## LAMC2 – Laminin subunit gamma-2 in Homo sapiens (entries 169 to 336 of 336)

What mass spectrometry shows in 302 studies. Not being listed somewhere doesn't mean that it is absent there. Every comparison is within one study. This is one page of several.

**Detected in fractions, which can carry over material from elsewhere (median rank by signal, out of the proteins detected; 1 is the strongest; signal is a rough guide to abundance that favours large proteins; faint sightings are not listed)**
  HNSCC cell lines, culture medium	no. 7 of 3000 (1 study)
  keratinocytes, integrin adhesion complexes	no. 7 of 1500 (1 study)
  N/TERT keratinocytes, culture medium	no. 5 of 740 (1 study)
  HPDE6-C7 cells, cell-derived extracellular matrix	no. 6 of 570 (1 study)
  H2228 cells, culture medium	no. 16 of 1300 (1 study)
  HPDE H6c7 cells, culture medium	no. 10 of 510 (1 study)
  amniotic epithelial cells, culture medium	no. 17 of 890 (1 study)
  nasal epithelial cells, mucus	no. 43 of 4000 (1 study)
  NCI-H358 cells in decellularized lung scaffold, extracellular matrix extract (Homo sapiens with Rattus norvegicus)	no. 38 of 3000 (1 study)
  N/TERT keratinocytes, cell surface	no. 38 of 2800 (1 study)
  bronchial epithelial cells, mucus	no. 51 of 4000 (1 study)
  AsPC-1 cells, culture medium	no. 38 of 1300 (1 study)
  lung, extracellular matrix	no. 19 of 320 (1 study)
  fibroblasts, culture medium	no. 22 of 400 (1 study)
  HBEC3-KT cells, culture medium	no. 25 of 460 (1 study)
  Capan-2 cells, culture medium	no. 28 of 560 (1 study)
  keratinocytes, culture medium	no. 53 of 1400 (2 studies, 3 to 100)
  HPDE cells, culture medium	no. 67 of 2000 (1 study)
  BxPC-3 cells, culture medium	no. 78 of 2600 (1 study)
  HaCaT cells, culture medium	no. 57 of 1100 (3 studies, 30 to 79)
  A431 cells, culture medium	no. 59 of 1100 (1 study)
  colorectal cancer cell lines, culture medium	no. 110 of 4100 (1 study)
  MDA-MB-231 cells, culture medium	no. 120 of 2800 (2 studies, 67 to 180)
  bronchial epithelial cells, apical secretome	no. 57 of 500 (1 study)
  lung scaffold, decellularized extracellular matrix	no. 62 of 480 (1 study)
  pancreatic cancer cell lines, culture medium	no. 180 of 2900 (2 studies, 99 to 260)
  lung, insoluble fraction	no. 120 of 1400 (1 study)
  H1650 cells, culture medium	no. 97 of 730 (1 study)
  Caco-2 cells, culture medium	no. 170 of 2200 (1 study)
  786-O cells, extracellular vesicles	no. 120 of 690 (1 study)
  pancreatic cancer cell lines, cell surface	no. 270 of 3600 (1 study)
  pancreatic ductal adenocarcinoma cells, secretome	no. 260 of 3100 (1 study)
  lung, extracellular vesicles	no. 210 of 1800 (1 study)
  colorectal cancer organoids, culture medium	no. 300 of 3700 (1 study)
  HCC4011 cells, culture medium	no. 150 of 850 (1 study)
  PANC-1 cells, culture medium	no. 200 of 1600 (3 studies, 64 to 260)
  RL95-2 cells, extracellular vesicles	no. 200 of 1400 (1 study)
  H1975 cells, culture medium	no. 130 of 640 (1 study)
  mesenchymal stem cells, culture medium	no. 160 of 950 (1 study)
  AGS cells, extracellular vesicles	no. 210 of 1400 (1 study)
  NCI-H358 tumoroids, extracellular matrix extract	no. 280 of 2500 (1 study)
  HaCaT cells, cell surface	no. 200 of 1100 (1 study)
  cancer-associated fibroblasts, culture medium	no. 390 of 4100 (1 study)
  AGS cells, extracellular vesicles (Homo sapiens with Helicobacter pylori)	no. 240 of 1600 (1 study)
  DOK cells, migrasomes	no. 290 of 2300 (1 study)
  SK-OV-3 cells, extracellular vesicles	no. 220 of 1200 (1 study)
  skin, soluble ECM extract	no. 170 of 700 (1 study)
  LS1034 cells, culture medium	no. 530 of 5700 (1 study)
  KM12L4a cells, culture medium	no. 390 of 2700 (1 study)
  HCC4006 cells, culture medium	no. 220 of 850 (1 study)
  A549 cells, culture medium	no. 420 of 2900 (2 studies, 120 to 710)
  MDA-MB-231 cells, extracellular vesicles	no. 300 of 1500 (2 studies, 120 to 480)
  LoVo cells, extracellular vesicles	no. 350 of 2000 (1 study)
  OE21 cells, culture medium	no. 280 of 1200 (1 study)
  mammary epithelial cells, ribosomes	no. 240 of 880 (1 study)
  MDA-MB-468 cells, culture medium	no. 400 of 2400 (1 study)
  Caco-2 cells, extracellular vesicles	no. 340 of 1700 (1 study)
  SW480 cells, culture medium	no. 520 of 3700 (2 studies, 260 to 780)
  lung cancer cell lines, culture medium	no. 570 of 4100 (1 study)
  LoVo cells, culture medium	no. 420 of 2100 (1 study)
  amniotic fluid, extracellular vesicles	no. 540 of 3400 (3 studies, 440 to 970)
  HCT116 cells, culture medium	no. 480 of 2400 (2 studies, 410 to 550)
  SW480 cells, extracellular vesicles	no. 460 of 2000 (1 study)
  HCT116 cells, extracellular vesicles	no. 500 of 1800 (1 study)
  PC-3 cells, membranes	no. 790 of 4600 (1 study)
  ASC52telo cells, extracellular vesicles	no. 980 of 3700 (1 study)

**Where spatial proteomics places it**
  endoplasmic reticulum (UniProt gives secreted and extracellular space)	U2OS cells, CFBE41o- cells

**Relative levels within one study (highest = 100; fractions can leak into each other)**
  upper aerodigestive tract cancer cell lines 100, thyroid cancer cells 72, esophagus cancer cell lines 38, pancreas cancer cell lines 34, down to haematopoietic and lymphoid cancer cell lines 6
  HCC1937 cells 100, HCC70 cells 64, HCC1187 cells 19, HCC1569 cells 17, down to LCC2 cells 12
  SUM149PT cells 100, BT-20 cells 52, HCC1143 cells 34, HCC38 cells 27, down to MCF7 cells 14
  HCC1937 cells 100, MDA-MB-231 cells 32, MDA-MB-468 cells 17, BT-549 cells 14, down to MDA-MB-453 cells 11
  SU.86.86 cells 100, KYSE-270 cells 21, TT cells 7
  A431 cells 100, LPS141 cells 3
  HPAC cells 100, SW1990 cells 64, Panc 10.05 cells 16, AsPC-1 cells 16, down to MIA PaCa-2 cells 1
  U2OS cells 100, GAMG cells 5
  NCI-H1975 cells culture medium 100, NCI-H1437 cells culture medium 30, NCI-H23 cells culture medium 2
  CaOV3 cells 100, JHOC-5 cells 61, IGROV1 cells 11, SK-OV-3 cells 10, down to KURAMOCHI cells 6
  MCF10A cells 100, MDA-MB-231 cells 1, BT-549 cells 1
  fractions of MDA-MB-231 cells: motile vesicles 100, large extracellular vesicles 50, small extracellular vesicles 46, blebbisomes 32

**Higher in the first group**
  TGF-β1 (2 ng/ml, days 7-13) vs untreated, both at day 13, in primary human alveolar type 2 epithelial cells cultured in decellularized human lung slices (newly synthesized proteins): 9.3× (n=4)
  RS-35d (20 µM, 24 h) vs DMSO vehicle, in human BxPC-3 pancreatic ductal adenocarcinoma cells: 11× (n=3)
  TNFa-mix vs untreated, in human Caco-2 cells: 4.6× (n=6)
  ancestral SARS-CoV-2 (7 days) vs UV-inactivated ancestral virus, in human Calu-3 lung adenocarcinoma cells: 1.5× (n=3)
  ancestral SARS-CoV-2 (7 days) vs not infected, in human Calu-3 lung adenocarcinoma cells: 1.6× (n=3)
  alpha variant SARS-CoV-2 (7 days) vs not infected, in human Calu-3 lung adenocarcinoma cells: 1.7× (n=3)
  colon tumour vs non-tumour mucosa, in extracellular vesicles isolated from the interstitium of human colon tissue: 2.7× (n=10)
  colorectal cancer tumor vs adjacent normal tissue, in colon tissue from colorectal cancer patients: 1.8× (n=45)
  differentiated cells vs stem cells, in differentiated epithelial cells of human colon organoids grown in vitro vs stem cells of human colon organoids grown in vitro: 1.8× (n=3)
  UVA irradiation (7 days) vs unirradiated, in primary normal human epidermal keratinocytes (NHEK) expanded in culture: 2.2× (n=3)
  neoplastic parenchyma vs histologically healthy acinar parenchyma, in microdissected parenchymal regions of pancreas from pancreatic ductal adenocarcinoma patients: 2.7× (n=9)
  conditioned medium from UVA-irradiated NHEK vs from non-irradiated NHEK, in human HaCaT keratinocyte cell line: 2.4× (n=7)
  TNF-α (10 ng/ml) vs untreated, in human HaCaT keratinocytes: 1.6× (n=6)
  auxin-induced UPF1 depletion (18 h) vs DMSO, in human HCT116 cells with auxin-inducible degron-tagged UPF1: 1.6× (n=5)
  auxin-induced UPF1 depletion (24 h) vs DMSO, in human HCT116 cells with auxin-inducible degron-tagged UPF1: 2.6× (n=4)
  ATP5F1B knockout vs wild type, in human HEK293 cells: quantified only in ATP5F1B KO (n=3)
  hypoxia (1% O2, 1 week) vs normoxia (21% O2), in human HEK293 wild-type cells: 2.8× (n=3)
  MG132 vs DMSO in complete medium, in human HEK293T cells: 1.9× (n=4)
  NCGC-6782 (1 µM, 24 h) vs DMSO, in human HT-1080 cells: 1.5× (n=4)
  PHD2 and GSTP1 double knockout vs control, in human HT29 colorectal cancer cells: 3.4× (n=3)
  replicative senescence vs proliferative, in human IMR90 lung fibroblasts: quantified only in Senescent (n=4)
  day 17 of differentiation vs day 0, in human induced pluripotent stem cells differentiated into keratinocytes in culture: 5.3× (n=5)
  passage 0 vs day 17 of differentiation, in human induced pluripotent stem cells differentiated into keratinocytes in culture: 3.4× (n=5)
  apical-out suspension culture vs Matrigel culture, both in differentiation medium for 6 days, in human jejunal enteroids derived from adult stem cells: 1.6× (n=4)
  squamous cell carcinoma vs adenocarcinoma, in early-stage non-small cell lung cancer tumours: 1.6× (n=32)
  TGF-β1 (10 days) vs untreated, in human MCF10A cells: 11× (n=2)
  coculture with M1B26 cells (bulk red cells) vs MCF10A cells alone, in FACS-sorted red-labelled human MCF10A breast epithelial cells: 3.7× (n=5)
  FGF2 (24 h) vs control, in human MCF-7 breast cancer cells: quantified only in FGF2 24 h (n=3)
  FGF4 (24 h) vs control, in human MCF-7 breast cancer cells: quantified only in FGF4 24 h (n=3)
  TGF-beta (24 h) vs unstimulated, in human NCI-H1975 lung carcinoma cells: quantified only in H1975 TGF-beta (n=3)
  PRLX-93936 (500 nM, 10 h) vs DMSO, in human PANC-1 pancreatic cancer cells: 1.7× (n=3)
  day 59 duct-like organoids vs day 13 pancreatic progenitors, in pancreatic cells differentiated in vitro from human embryonic stem cell line HUES8: 6.4× (n=3)
  5 uM brequinar (7 days) vs DMSO, in human PaTu-8902 pancreatic cancer cells: 1.5× (n=3)
  compound T (48 h) vs DMSO, in human PC3 cells: 2× (n=3)
  olaparib plus abiraterone vs olaparib alone (24 h), in patient-derived organoids from metastatic prostate cancer (line B110L): 1.5× (n=2)
  12 h after enzymatic dissociation vs undissociated monolayer, in human induced pluripotent stem cell-derived retinal pigment epithelium monolayers: 1.4× (n=3)
  7 days after wounding vs 1 day after wounding, in full-thickness skin biopsies from leg wounds of healthy older adults: 1.5× (n=14)
  500 nM decitabine vs untreated, in human SKOV3-IP1 ovarian cancer cells: 2.2× (n=3)
  hypoxia vs normoxia, both at pH 6.4, in human SW1222 colorectal cancer cells: 5.2× (n=3)
  acidic pH 6.4 vs pH 7.4, both in hypoxia, in human SW1222 colorectal cancer cells: 6.2× (n=3)
  2% DMSO vs N2B27 medium without DMSO, in human naive pluripotent stem cells differentiated in 2D culture toward trophectoderm: 2×
  BAP1 overexpression vs control, in trophoblast organoids derived from human trophoblast stem cells: 1.8× (n=3)
  Nutlin-3a (24 h) vs DMSO, in parental cells, in human U2OS osteosarcoma cells: 2× (n=10)
  CPSF6 knockdown vs non-silencing control, both at 39 °C, in human U-2 OS osteosarcoma cells: 1.8× (n=4)

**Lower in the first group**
  22Rv1 prostate cancer cells vs benign RWPE-1 cells, both in MEM, in human 22Rv1 prostate cancer cells vs human RWPE-1 benign prostate epithelial cells: quantified only in RWPE-1 MEM (n=3)
  actinomycin D + nutlin-3a vs untreated, in human A549 lung carcinoma cells (lysate): 6.8× (n=3)
  about 26 weeks vs about 20 weeks of gestation, in albumin-depleted amniotic fluid from pregnant women: 1.7× (n=7)
  about 31-33 weeks vs about 20 weeks of gestation, in albumin-depleted amniotic fluid from pregnant women: 2.3× (n=7)
  triple-negative breast tumor vs matched adjacent non-tumor tissue, in surgically resected breast tissue from patients with triple-negative breast cancer: 2.3× (n=9)
  BT-549 triple-negative breast cancer cells vs non-tumorigenic MCF-10A cells, in human BT-549 breast cancer cells vs human MCF-10A breast epithelial cells: 71× (n=9)
  SARS-CoV-2 infection (24 h) vs mock, in human Calu-3 cells: 2× (n=3)
  covalent PIN1 inhibitor CL74 vs DMSO, in cultured human cells: 1.4× (n=2)
  EGFR L858R with dominant-negative p53 C-terminal fragment vs GFP with wild-type p53, in serum-free conditioned medium of human HBEC3-KT bronchial epithelial cells: 1.4× (n=3)
  gefitinib-resistant HCC827/GR vs parental HCC827, in human HCC827 lung adenocarcinoma cells: quantified only in HCC827 parental (n=3)
  induced hepatocytes vs iPSCs, both control, in induced hepatocytes differentiated from human iPSCs in culture vs human induced pluripotent stem cells: 1.9× (n=5)
  day 3 of neuronal differentiation vs undifferentiated iPSCs, in human KOLF2.1J iPSCs differentiated into neurons in culture: quantified only in day 0 (n=5)
  LNCaP prostate cancer cells vs benign RWPE-1 cells, both in MEM, in human LNCaP prostate cancer cells vs human RWPE-1 benign prostate epithelial cells: quantified only in RWPE-1 MEM (n=3)
  idiopathic pulmonary fibrosis vs control, in lung tissue biopsies from adult patients: 4.5× (n=11)
  lung tumor vs normal tumor-adjacent tissue, in lung tissue of non-small cell lung cancer patients: 4× (n=25)
  idiopathic pulmonary fibrosis vs non-ILD control, in insoluble ECM fraction of human lung tissue: 5.5× (n=5)
  large cell neuroendocrine carcinoma vs adenocarcinoma, in early-stage non-small cell lung cancer tumours: 1.7× (n=10)
  lung adenocarcinoma vs squamous cell carcinoma, in formalin-fixed paraffin-embedded non-small cell lung cancer tissue: 5.5× (n=14)
  co-culture with neural progenitor cells vs spheroids alone, in human MCF-7 breast cancer cells FACS-sorted from 3D spheroids: 1.8× (n=4)
  palbociclib (7 days) vs DMSO, in serum-free culture medium of human MDA-MB-231 breast cancer cells: 2.2× (n=3)
  MDA-MB-231 triple-negative breast cancer cells vs non-tumorigenic MCF-10A cells, in human MDA-MB-231 breast cancer cells vs human MCF-10A breast epithelial cells: 93× (n=9)
  IFN-γ (24 h) vs no IFN-γ, both with negative control siRNA, in human NCI-H1944 lung adenocarcinoma cells: 1.5× (n=3)
  IFN-γ (48 h) vs no IFN-γ, both with negative control siRNA, in human NCI-H1944 lung adenocarcinoma cells: 1.6× (n=3)
  IFN-γ (24 h) vs no IFN-γ, both with PTP4A1 siRNA, in human NCI-H1944 lung adenocarcinoma cells: 1.4× (n=3)
  IFN-γ (48 h) vs no IFN-γ, both with PTP4A1 siRNA, in human NCI-H1944 lung adenocarcinoma cells: 1.4× (n=3)
  radioresistant OE33R vs parental radiosensitive OE33P, in human OE33 oesophageal adenocarcinoma cells: 2.4× (n=4)
  RMC-7977 (24 h) vs DMSO, in human PANC-1 pancreatic cancer cells: 1.8× (n=3)
  RMC-7977 (168 h) vs DMSO, in human PANC-1 pancreatic cancer cells: 3.1× (n=3)
  KSFM vs MEM culture medium in RWPE-1 cells, in human RWPE-1 benign prostate epithelial cells: 2.3× (n=3)
  SW620 vs SW480 cells, in human SW620 colorectal adenocarcinoma cells vs human SW480 colorectal adenocarcinoma cells: 1.9× (n=3)
  32 °C vs 37 °C in non-silencing control cells, in human U-2 OS osteosarcoma cells: 2× (n=4)
  32 °C vs 37 °C in CPSF6 knockdown cells, in human U-2 OS osteosarcoma cells: 2.6× (n=4)

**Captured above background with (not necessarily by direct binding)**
  StcE E447D pull-down vs unenriched lysate, in StcE E447D mucin pull-downs from human Capan-2 pancreatic cancer cell lysate vs human Capan-2 pancreatic cancer cell lysate: 31× (n=3)
  nanoparticle set B enrichment vs no nanoparticles, in human cerebrospinal fluid peptides in the flow-through of mixed-mode anion exchange glycopeptide enrichment: 4.1× (n=2)
  SpCas9-Flag pull-down vs negative control pull-down, in anti-FLAG pull-downs from human DU145 cells: quantified only in SpCas9-Flag (n=3)
  Ac4GalNAz-labelled pull-down vs vehicle (DMSO) pull-down, in streptavidin pull-downs of newly synthesized extracellular matrix proteins from human NCI-H358 lung carcinoma cells grown in decellularized rat lung scaffolds: 2.4× (n=3)
  FGFR2 PRM peptide pull-down vs scrambled peptide pull-down, in biotinylated peptide pull-downs from human OE19 cell lysate: 2.4× (n=3, technical repeats)
  PPP4R3A-Venus vs Venus alone, V5 control cells, untreated, in affinity purifications from human OVCAR5 cells: 3× (n=3)
  ARID1A antibody pull-down vs IgG control, in anti-ARID1A co-immunoprecipitations from human UROtsa urothelial cells: 3.3× (n=3)

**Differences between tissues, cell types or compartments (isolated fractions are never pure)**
  amniotic mesenchymal stem cell medium vs amniotic epithelial cell medium, in Homo sapiens culture medium: 900× lower (n=3)
  exomeres vs extracellular vesicle pellet, 3D culture, in conditioned medium of human DiFi colorectal cancer cells: 3.6× higher (n=3)
  non-vesicular fraction vs small EVs, in conditioned medium of human DiFi colorectal cancer cells grown in a 3D hollow-fiber bioreactor: quantified only in Non-vesicular (n=4)
  fibroblastic foci vs IPF alveoli, in laser-capture microdissected formalin-fixed lung tissue from humans: 6.1× lower (n=12)
  MoVes vs small EVs, in extracellular vesicles from human MDA-MB-231 breast cancer cells: 2.3× higher (n=3)
  SCC-25 cells vs HSC-6 cells, in Homo sapiens: 4× higher (n=3)